Aspartyl/glutamyl-tRNA(Asn/Gln) amidotransferase subunit B (gatB), Mycobacterium tuberculosis

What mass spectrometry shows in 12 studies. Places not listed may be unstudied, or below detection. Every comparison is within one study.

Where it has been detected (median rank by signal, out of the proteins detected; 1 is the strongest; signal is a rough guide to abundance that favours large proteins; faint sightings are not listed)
cultured cells	no. 470 of 2000 (11 studies, middle half 330 to 640)

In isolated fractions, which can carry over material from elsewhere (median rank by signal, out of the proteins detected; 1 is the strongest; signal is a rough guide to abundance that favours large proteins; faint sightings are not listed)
cultured cells, culture medium	no. 190 of 780 (1 study)

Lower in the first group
culture filtrate of Mycobacterium tuberculosis clinical isolate S169 cultures | acid stress pH 4.5 vs pH 6.5 | 2.2x (n=3)